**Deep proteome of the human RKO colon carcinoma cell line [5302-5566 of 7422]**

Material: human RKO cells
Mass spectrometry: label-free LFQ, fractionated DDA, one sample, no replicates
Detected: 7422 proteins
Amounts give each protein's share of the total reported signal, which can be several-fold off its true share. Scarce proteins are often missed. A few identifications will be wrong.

TIPIN (TIMELESS-interacting protein) [Q9BVW5]: 6.7 ppm; PLCL1 (Inactive phospholipase C-like protein 1) [Q15111]: 6.7 ppm; NEO1 (Neogenin) [Q92859]: 6.7 ppm; ATG101 (Autophagy-related protein 101) [Q9BSB4]: 6.7 ppm; KLHDC10 (Kelch domain-containing protein 10) [Q6PID8]: 6.7 ppm; HDAC3 (Histone deacetylase 3) [O15379]: 6.7 ppm; RAB22A (Ras-related protein Rab-22A) [Q9UL26]: 6.7 ppm; MYBPC3 (Myosin-binding protein C, cardiac-type) [Q14896]: 6.7 ppm; LLGL2 (LLGL scribble cell polarity complex component 2) [Q6P1M3]: 6.7 ppm; CDC6 (Cell division control protein 6 homolog) [Q99741]: 6.7 ppm; RGL2 (Ral guanine nucleotide dissociation stimulator-like 2) [O15211]: 6.7 ppm; ZNF592 (Zinc finger protein 592) [Q92610]: 6.7 ppm; FBXO28 (F-box only protein 28) [Q9NVF7]: 6.7 ppm; ZCCHC9 (Zinc finger CCHC domain-containing protein 9) [Q8N567]: 6.7 ppm; PDCL (Phosducin-like protein) [Q13371]: 6.7 ppm; MAD2L1BP (MAD2L1-binding protein) [Q15013]: 6.7 ppm; CHPF (Chondroitin sulfate synthase 2) [Q8IZ52]: 6.7 ppm; GPN2 (GPN-loop GTPase 2) [Q9H9Y4]: 6.7 ppm; LZTR1 (Leucine-zipper-like transcriptional regulator 1) [Q8N653]: 6.6 ppm; PEX16 (Peroxisomal membrane protein PEX16) [Q9Y5Y5]: 6.6 ppm; ANGEL2 (Protein angel homolog 2) [Q5VTE6]: 6.6 ppm; ASXL1 (Polycomb group protein ASXL1) [Q8IXJ9]: 6.6 ppm; TCF12 (Transcription factor 12) [Q99081]: 6.6 ppm; RFX5 (DNA-binding protein RFX5) [P48382]: 6.6 ppm; EZH1 (Histone-lysine N-methyltransferase EZH1) [Q92800]: 6.6 ppm; CHML (Rab proteins geranylgeranyltransferase component A 2) [P26374]: 6.6 ppm; TMEM177 (Transmembrane protein 177) [Q53S58]: 6.6 ppm; PYROXD1 (Pyridine nucleotide-disulfide oxidoreductase domain-containing protein 1) [Q8WU10]: 6.6 ppm; NAXD (ATP-dependent (S)-NAD(P)H-hydrate dehydratase) [Q8IW45]: 6.6 ppm.
NEK3 (Serine/threonine-protein kinase Nek3) [P51956]: 6.6 ppm; BRAF (Serine/threonine-protein kinase B-raf) [P15056]: 6.6 ppm; MZT1 (Mitotic-spindle organizing protein 1) [Q08AG7]: 6.6 ppm; DMXL2 (DmX-like protein 2) [Q8TDJ6]: 6.6 ppm; PALM3 (Paralemmin-3) [A6NDB9]: 6.6 ppm; RNASET2 (Ribonuclease T2) [O00584]: 6.6 ppm; ETS1 (Protein C-ets-1) [P14921]: 6.6 ppm; ZNF318 (Zinc finger protein 318) [Q5VUA4]: 6.6 ppm; ZFYVE26 (Zinc finger FYVE domain-containing protein 26) [Q68DK2]: 6.6 ppm; SAMD9 (Sterile alpha motif domain-containing protein 9) [Q5K651]: 6.6 ppm; CLU (Clusterin) [P10909]: 6.6 ppm; PIAS2 (E3 SUMO-protein ligase PIAS2) [O75928]: 6.6 ppm; MEX3A (RNA-binding protein MEX3A) [A1L020]: 6.6 ppm; PDZD11 (PDZ domain-containing protein 11) [Q5EBL8]: 6.6 ppm; DPP8 (Dipeptidyl peptidase 8) [Q6V1X1]: 6.5 ppm; MTMR1 (Phosphatidylinositol-3-phosphate phosphatase MTMR1) [Q13613]: 6.5 ppm; EFNB2 (Ephrin-B2) [P52799]: 6.5 ppm; WDR24 (GATOR2 complex protein WDR24) [Q96S15]: 6.5 ppm; TPM2 (Tropomyosin 2) [Q5TCU3]: 6.5 ppm; C2orf69 (Mitochondrial protein C2orf69) [Q8N8R5]: 6.5 ppm; SMIM26 (Small integral membrane protein 26) [A0A096LP01]: 6.5 ppm; TRIM14 (Tripartite motif-containing protein 14) [Q14142]: 6.5 ppm; C1orf50 (Uncharacterized protein C1orf50) [Q9BV19]: 6.5 ppm; MAP4K2 (Mitogen-activated protein kinase kinase kinase kinase 2) [Q12851]: 6.5 ppm; COL9A3 (Collagen alpha-3(IX) chain) [Q14050]: 6.5 ppm; RNF170 (E3 ubiquitin-protein ligase RNF170) [Q96K19]: 6.5 ppm; RSAD1 (Radical S-adenosyl methionine domain-containing protein 1, mitochondrial) [Q9HA92]: 6.5 ppm; PRKACA (cAMP-dependent protein kinase catalytic subunit alpha) [P17612]: 6.5 ppm; CADM4 (Cell adhesion molecule 4) [Q8NFZ8]: 6.5 ppm.
GLIPR1 (Glioma pathogenesis-related protein 1) [P48060]: 6.5 ppm; PRKCZ (Protein kinase C zeta type) [Q05513]: 6.5 ppm; PCCB (Propionyl-CoA carboxylase beta chain, mitochondrial) [P05166]: 6.5 ppm; CCDC186 (Coiled-coil domain-containing protein 186) [Q7Z3E2]: 6.5 ppm; ZCCHC7 (Zinc finger CCHC domain-containing protein 7) [Q8N3Z6]: 6.5 ppm; ESS2 (Splicing factor ESS-2 homolog) [Q96DF8]: 6.5 ppm; ZNF691 (Zinc finger protein 691) [Q5VV52]: 6.5 ppm; PIK3AP1 (Phosphoinositide 3-kinase adapter protein 1) [Q6ZUJ8]: 6.4 ppm; ATP13A3 (Polyamine-transporting ATPase 13A3) [A0A2R8Y635]: 6.4 ppm; IRAK3 (Interleukin-1 receptor-associated kinase 3) [Q9Y616]: 6.4 ppm; MMP24OS (Protein MMP24OS) [A0A0U1RRL7]: 6.4 ppm; ALKBH3 (Alpha-ketoglutarate-dependent dioxygenase alkB homolog 3) [Q96Q83]: 6.4 ppm; CADM1 (Cell adhesion molecule 1) [Q9BY67]: 6.4 ppm; SECISBP2 (Selenocysteine insertion sequence-binding protein 2) [Q96T21]: 6.4 ppm; SMIM20 (Small integral membrane protein 20) [Q8N5G0]: 6.4 ppm; WDR45 (WD repeat domain phosphoinositide-interacting protein 4) [Q9Y484]: 6.4 ppm; CIAO2A (Cytosolic iron-sulfur assembly component 2A) [Q9H5X1]: 6.4 ppm; IFT22 (Intraflagellar transport protein 22 homolog) [Q9H7X7]: 6.4 ppm; ANO10 (Anoctamin-10) [Q9NW15]: 6.4 ppm; NXN (Nucleoredoxin) [Q6DKJ4]: 6.4 ppm; TGFBRAP1 (Transforming growth factor-beta receptor-associated protein 1) [Q8WUH2]: 6.4 ppm; RAI1 (Retinoic acid-induced protein 1) [Q7Z5J4]: 6.4 ppm; TSR2 (Pre-rRNA-processing protein TSR2 homolog) [Q969E8]: 6.4 ppm; MRPS21 (Small ribosomal subunit protein bS21m) [P82921]: 6.4 ppm; PRMT9 (Protein arginine N-methyltransferase 9) [Q6P2P2]: 6.4 ppm; ALKBH4 (Alpha-ketoglutarate-dependent dioxygenase alkB homolog 4) [Q9NXW9]: 6.4 ppm; TMED8 (Protein TMED8) [Q6PL24]: 6.4 ppm; AP4E1 (AP-4 complex subunit epsilon-1) [Q9UPM8]: 6.4 ppm; RCHY1 (RING finger and CHY zinc finger domain-containing protein 1) [Q96PM5]: 6.4 ppm.
UBN2 (Ubinuclein-2) [Q6ZU65]: 6.3 ppm; DHX35 (Probable ATP-dependent RNA helicase DHX35) [Q9H5Z1]: 6.3 ppm; DYNC2I2 (Cytoplasmic dynein 2 intermediate chain 2) [Q96EX3]: 6.3 ppm; ATXN3 (Ataxin-3) [P54252]: 6.3 ppm; TLCD1 (TLC domain-containing protein 1) [Q96CP7]: 6.3 ppm; NAT1 (Arylamine N-acetyltransferase 1) [P18440]: 6.3 ppm; B4GALT1 (Beta-1,4-galactosyltransferase 1) [P15291]: 6.3 ppm; FAM177A1 (Protein FAM177A1) [Q8N128]: 6.3 ppm; LRRC1 (Leucine-rich repeat-containing protein 1) [Q9BTT6]: 6.3 ppm; FAM111A (Serine protease FAM111A) [Q96PZ2]: 6.3 ppm; ZNF330 (Zinc finger protein 330) [Q9Y3S2]: 6.3 ppm; TRAPPC2L (Trafficking protein particle complex subunit 2-like protein) [Q9UL33]: 6.3 ppm; TIMM10B (Mitochondrial import inner membrane translocase subunit Tim10 B) [Q9Y5J6]: 6.3 ppm; MEAF6 (Chromatin modification-related protein MEAF6) [Q9HAF1]: 6.3 ppm; NCK2 (Cytoplasmic protein NCK2) [O43639]: 6.3 ppm; ZNHIT3 (Zinc finger HIT domain-containing protein 3) [Q15649]: 6.3 ppm; TYW1 (S-adenosyl-L-methionine-dependent tRNA 4-demethylwyosine synthase TYW1) [Q9NV66]: 6.3 ppm; SIGMAR1 (Sigma non-opioid intracellular receptor 1) [Q99720]: 6.3 ppm; BHLHA15 (Class A basic helix-loop-helix protein 15) [Q7RTS1]: 6.3 ppm; GCA (Grancalcin) [P28676]: 6.3 ppm; RAB11A (Ras-related protein Rab-11A) [P62491]: 6.3 ppm; MTRES1 (Mitochondrial transcription rescue factor 1) [Q9P0P8]: 6.2 ppm; ALKBH2 (DNA oxidative demethylase ALKBH2) [Q6NS38]: 6.2 ppm; TMEM160 (Transmembrane protein 160) [Q9NX00]: 6.2 ppm; VRK2 (Serine/threonine-protein kinase VRK2) [Q86Y07]: 6.2 ppm; MCUB (Calcium uniporter regulatory subunit MCUb, mitochondrial) [Q9NWR8]: 6.2 ppm; ZFHX4 (Zinc finger homeobox protein 4) [Q86UP3]: 6.2 ppm; SCRN3 (Secernin-3) [Q0VDG4]: 6.2 ppm; SORT1 (Sortilin) [Q99523]: 6.2 ppm.
KLHL7 (Kelch-like protein 7) [Q8IXQ5]: 6.2 ppm; BDH2 (Dehydrogenase/reductase SDR family member 6) [Q9BUT1]: 6.2 ppm; C2CD2L (Phospholipid transfer protein C2CD2L) [O14523]: 6.2 ppm; NECTIN1 (Nectin-1) [Q15223]: 6.2 ppm; SLC38A10 (Solute carrier family 38 member 10) [Q9HBR0]: 6.2 ppm; AP1S2 (AP-1 complex subunit sigma-2) [P56377]: 6.2 ppm; RAB3IP (Rab-3A-interacting protein) [Q96QF0]: 6.2 ppm; TDRKH (Tudor and KH domain-containing protein) [Q9Y2W6]: 6.2 ppm; INPP4A (Inositol polyphosphate-4-phosphatase type I A) [Q96PE3]: 6.2 ppm; ZCCHC17 (Zinc finger CCHC domain-containing protein 17) [Q9NP64]: 6.2 ppm; C14orf119 (Uncharacterized protein C14orf119) [Q9NWQ9]: 6.2 ppm; CHMP4C (Charged multivesicular body protein 4c) [Q96CF2]: 6.1 ppm; MPDU1 (Mannose-P-dolichol utilization defect 1 protein) [O75352]: 6.1 ppm; BPGM (Bisphosphoglycerate mutase) [P07738]: 6.1 ppm; LPCAT4 (Lysophospholipid acyltransferase LPCAT4) [Q643R3]: 6.1 ppm; YY2 (Transcription factor YY2) [O15391]: 6.1 ppm; BRD1 (BRD1 protein) [Q86X06]: 6.1 ppm; VMA22 (Vacuolar ATPase assembly protein VMA22) [Q96NT0]: 6.1 ppm; RNF149 (E3 ubiquitin-protein ligase RNF149) [Q8NC42]: 6.1 ppm; PRDM10 (PR domain zinc finger protein 10) [Q9NQV6]: 6.1 ppm; NF2 (Merlin) [P35240]: 6.1 ppm; ADD3 (Gamma-adducin) [Q9UEY8]: 6.1 ppm; ZFP37 (Zinc finger protein 37 homolog) [Q9Y6Q3]: 6.1 ppm; TJP2 [A0A024R233]: 6.1 ppm; IRF3 (Interferon regulatory factor 3a) [E2GIM5]: 6.1 ppm; TBCEL (Tubulin-specific chaperone cofactor E-like protein) [Q5QJ74]: 6.1 ppm; RXRA (Retinoic acid receptor RXR-alpha) [P19793]: 6.1 ppm; RNASEH1 (Ribonuclease H1) [O60930]: 6.1 ppm; COX15 (Heme A synthase COX15) [Q7KZN9]: 6.1 ppm.
LMBR1 (Limb region 1 protein homolog) [Q8WVP7]: 6 ppm; TRIM11 (E3 ubiquitin-protein ligase TRIM11) [Q96F44]: 6 ppm; STK17A (Serine/threonine-protein kinase 17A) [Q9UEE5]: 6 ppm; TCP11L1 (T-complex protein 11-like protein 1) [Q9NUJ3]: 6 ppm; DTX3L (E3 ubiquitin-protein ligase DTX3L) [Q8TDB6]: 6 ppm; PIP4P1 (Type 1 phosphatidylinositol 4,5-bisphosphate 4-phosphatase) [Q86T03]: 6 ppm; ABHD6 (Monoacylglycerol lipase ABHD6) [Q9BV23]: 6 ppm; NR2C2 (Nuclear receptor subfamily 2 group C member 2) [P49116]: 6 ppm; CCNY (Cyclin-Y) [Q8ND76]: 6 ppm; BIN3 (Bridging integrator 3) [Q9NQY0]: 6 ppm; ND1 (NADH-ubiquinone oxidoreductase chain 1) [A0A0G2UNI1]: 6 ppm; GK/GK3 (Glycerol kinase) [P32189]: 6 ppm; SLC20A2 (Sodium-dependent phosphate transporter 2) [Q08357]: 6 ppm; B7Z4C7 (cDNA FLJ57321, moderately similar to Moesin): 6 ppm; APPL2 (DCC-interacting protein 13-beta) [Q8NEU8]: 6 ppm; CCDC117 (Coiled-coil domain-containing protein 117) [Q8IWD4]: 6 ppm; MGAT5 (Alpha-1,6-mannosylglycoprotein 6-beta-N-acetylglucosaminyltransferase A) [Q09328]: 6 ppm; MYC (Myc proto-oncogene protein) [P01106]: 6 ppm; SAMD4B (Protein Smaug homolog 2) [Q5PRF9]: 6 ppm; BOD1 (Biorientation of chromosomes in cell division protein 1) [Q96IK1]: 5.9 ppm; ACSF3 (Malonate--CoA ligase ACSF3, mitochondrial) [Q4G176]: 5.9 ppm; ACAD11 (Acyl-CoA dehydrogenase family member 11) [Q709F0]: 5.9 ppm; HIGD2A (HIG1 domain family member 2A, mitochondrial) [Q9BW72]: 5.9 ppm; SLC25A15 (Mitochondrial ornithine transporter 1) [Q9Y619]: 5.9 ppm; TUBGCP6 (Gamma-tubulin complex component 6) [Q96RT7]: 5.9 ppm; GSTZ1 (Maleylacetoacetate isomerase) [A0A0A0MR33]: 5.9 ppm; ESRP2 (Epithelial splicing regulatory protein 2) [Q9H6T0]: 5.9 ppm; STARD3NL (STARD3 N-terminal-like protein) [O95772]: 5.9 ppm; EPB41L3 (Erythrocyte membrane protein band 4.1 like 3) [A0A0A0MRA8]: 5.9 ppm.
RNF169 (E3 ubiquitin-protein ligase RNF169) [Q8NCN4]: 5.9 ppm; CDC7 (Cell division cycle 7-related protein kinase) [O00311]: 5.9 ppm; SCAP (Sterol regulatory element-binding protein cleavage-activating protein) [Q12770]: 5.9 ppm; TMEM179B (Transmembrane protein 179B) [Q7Z7N9]: 5.9 ppm; EPN2 (Epsin 2) [I3L2B2]: 5.9 ppm; ARAP3 (Arf-GAP with Rho-GAP domain, ANK repeat and PH domain-containing protein 3) [Q8WWN8]: 5.9 ppm; BRSK2 (Serine/threonine-protein kinase BRSK2) [Q8IWQ3]: 5.9 ppm; CREB1 (Cyclic AMP-responsive element-binding protein 1) [P16220]: 5.9 ppm; GRN (Progranulin) [P28799]: 5.9 ppm; PIAS4 (E3 SUMO-protein ligase PIAS4) [Q8N2W9]: 5.9 ppm; SELENOO (Protein adenylyltransferase SelO, mitochondrial) [Q9BVL4]: 5.9 ppm; L3MBTL2 (Lethal(3)malignant brain tumor-like protein 2) [Q969R5]: 5.9 ppm; STBD1 (Starch-binding domain-containing protein 1) [O95210]: 5.9 ppm; FBXW5 (F-box/WD repeat-containing protein 5) [Q969U6]: 5.9 ppm; LARP1B (La-related protein 1B) [Q659C4]: 5.9 ppm; SUN1 (SUN domain-containing protein 1) [O94901]: 5.8 ppm; RASSF7 (Ras association domain-containing protein 7) [Q02833]: 5.8 ppm; NGLY1 (Peptide-N(4)-(N-acetyl-beta-glucosaminyl)asparagine amidase) [Q96IV0]: 5.8 ppm; INO80 (Chromatin-remodeling ATPase INO80) [Q9ULG1]: 5.8 ppm; LETMD1 (LETM1 domain-containing protein 1) [Q6P1Q0]: 5.8 ppm; TOP3B (DNA topoisomerase 3-beta-1) [O95985]: 5.8 ppm; PHKA2 (Phosphorylase b kinase regulatory subunit alpha, liver isoform) [P46019]: 5.8 ppm; CBFA2T2 (Protein CBFA2T2) [O43439]: 5.8 ppm; SIKE1 (Suppressor of IKBKE 1) [Q9BRV8]: 5.8 ppm; NAA38 (N-alpha-acetyltransferase 38, NatC auxiliary subunit) [Q9BRA0]: 5.8 ppm; GDPD1 (Lysophospholipase D GDPD1) [Q8N9F7]: 5.8 ppm; ZBTB9 (Zinc finger and BTB domain-containing protein 9) [Q96C00]: 5.8 ppm; FBXO6 (F-box only protein 6) [Q9NRD1]: 5.8 ppm; TRIM44 (Tripartite motif-containing protein 44) [Q96DX7]: 5.8 ppm.
CEP192 (Centrosomal protein of 192 kDa) [Q8TEP8]: 5.8 ppm; MFSD1 (Lysosomal dipeptide transporter MFSD1) [Q9H3U5]: 5.8 ppm; B4DH07 (Presequence protease, mitochondrial): 5.8 ppm; SIRT3 (NAD-dependent protein deacetylase sirtuin-3, mitochondrial) [Q9NTG7]: 5.8 ppm; ATP11A (Phospholipid-transporting ATPase IH) [P98196]: 5.8 ppm; NDFIP1 (NEDD4 family-interacting protein 1) [Q9BT67]: 5.8 ppm; MBD4 (Methyl-CpG-binding domain protein 4) [O95243]: 5.8 ppm; SLC11A2 (Natural resistance-associated macrophage protein 2) [P49281]: 5.8 ppm; COL17A1 (Collagen alpha-1(XVII) chain) [Q9UMD9]: 5.7 ppm; ZNF121 (Zinc finger protein 121) [P58317]: 5.7 ppm; GMPR (GMP reductase 1) [P36959]: 5.7 ppm; RTN4IP1 (NAD(P)H oxidoreductase RTN4IP1, mitochondrial) [Q8WWV3]: 5.7 ppm; MAPK12 (Mitogen-activated protein kinase 12) [P53778]: 5.7 ppm; CFAP97 (Cilia- and flagella-associated protein 97) [Q9P2B7]: 5.7 ppm; BIRC5 (Baculoviral IAP repeat-containing protein 5) [O15392]: 5.7 ppm; EGFL7 (Epidermal growth factor-like protein 7) [Q9UHF1]: 5.7 ppm; ARL6 (ADP-ribosylation factor-like protein 6) [Q9H0F7]: 5.7 ppm; EMC10 (ER membrane protein complex subunit 10) [Q5UCC4]: 5.7 ppm; ZNF724 (Zinc finger protein 724) [A8MTY0]: 5.7 ppm; STK11IP (Serine/threonine-protein kinase 11-interacting protein) [Q8N1F8]: 5.7 ppm; EXO1 (Exonuclease 1) [Q9UQ84]: 5.7 ppm; ZUBR1 [A0A024RAC9]: 5.7 ppm; CENPVL2/CENPVL1/CENPVL3 (Centromere protein V-like protein 2) [P0DPI3]: 5.7 ppm; GTF3A (Transcription factor IIIA) [Q92664]: 5.7 ppm; TOM1L2 (TOM1-like protein 2) [Q6ZVM7]: 5.7 ppm; FUT8 (Alpha-(1,6)-fucosyltransferase) [Q9BYC5]: 5.7 ppm; TUSC1 (Tumor suppressor candidate gene 1 protein) [Q2TAM9]: 5.7 ppm; COX18 (Cytochrome c oxidase assembly protein COX18, mitochondrial) [Q8N8Q8]: 5.7 ppm; MAGED1 (Melanoma-associated antigen D1) [Q9Y5V3]: 5.7 ppm.
TFDP1 (Transcription factor Dp-1) [Q14186]: 5.7 ppm; IFT122 (Intraflagellar transport protein 122 homolog) [Q9HBG6]: 5.7 ppm; SLC9A6 (Sodium/hydrogen exchanger) [A0A0D9SGH0]: 5.7 ppm; MIGA2 (Mitoguardin 2) [Q7L4E1]: 5.7 ppm; RHBDD2 (Rhomboid domain-containing protein 2) [Q6NTF9]: 5.6 ppm; OFD1 (Centriole and centriolar satellite protein OFD1) [O75665]: 5.6 ppm; CUEDC2 (CUE domain-containing protein 2) [Q9H467]: 5.6 ppm; ZNF146 (Zinc finger protein OZF) [Q15072]: 5.6 ppm; METTL17 (Ribosome assembly protein METTL17, mitochondrial) [Q9H7H0]: 5.6 ppm; FEM1B (Protein fem-1 homolog B) [Q9UK73]: 5.6 ppm; KLHL22 (Kelch-like protein 22) [Q53GT1]: 5.6 ppm; TUFT1 (Tuftelin) [Q9NNX1]: 5.6 ppm; ZNF850 (Zinc finger protein 850) [A8MQ14]: 5.6 ppm; NDUFA11 (NADH dehydrogenase [ubiquinone] 1 alpha subcomplex subunit 11) [Q86Y39]: 5.6 ppm; DROSHA (Ribonuclease 3) [Q9NRR4]: 5.6 ppm; PTGR2 (Prostaglandin reductase 2) [Q8N8N7]: 5.6 ppm; UBE2E1 (Ubiquitin-conjugating enzyme E2 E1) [P51965]: 5.6 ppm; THAP12 (52 kDa repressor of the inhibitor of the protein kinase) [O43422]: 5.6 ppm; WDR45B (WD repeat domain phosphoinositide-interacting protein 3) [Q5MNZ6]: 5.6 ppm; C17orf75 (Protein Njmu-R1) [Q9HAS0]: 5.5 ppm; RUSF1 (RUS family member 1) [Q96GQ5]: 5.5 ppm; SUN2 (SUN domain-containing protein 2) [Q9UH99]: 5.5 ppm; HECTD4 (Probable E3 ubiquitin-protein ligase HECTD4) [Q9Y4D8]: 5.5 ppm; DESI1 (Desumoylating isopeptidase 1) [Q6ICB0]: 5.5 ppm; MBOAT2 (Membrane-bound glycerophospholipid O-acyltransferase 2) [Q6ZWT7]: 5.5 ppm; PCNT (Pericentrin) [O95613]: 5.5 ppm; SDHAF3 (Succinate dehydrogenase assembly factor 3, mitochondrial) [Q9NRP4]: 5.5 ppm; PUSL1 (tRNA pseudouridine synthase-like 1) [Q8N0Z8]: 5.5 ppm; DNA2 (DNA replication ATP-dependent helicase/nuclease DNA2) [P51530]: 5.5 ppm.
ZNF608 (Zinc finger protein 608) [Q9ULD9]: 5.5 ppm; TRPV2 (Transient receptor potential cation channel subfamily V member 2) [Q9Y5S1]: 5.5 ppm; C1GALT1 (Glycoprotein-N-acetylgalactosamine 3-beta-galactosyltransferase 1) [Q9NS00]: 5.5 ppm; CCDC90B (Coiled-coil domain-containing protein 90B, mitochondrial) [Q9GZT6]: 5.5 ppm.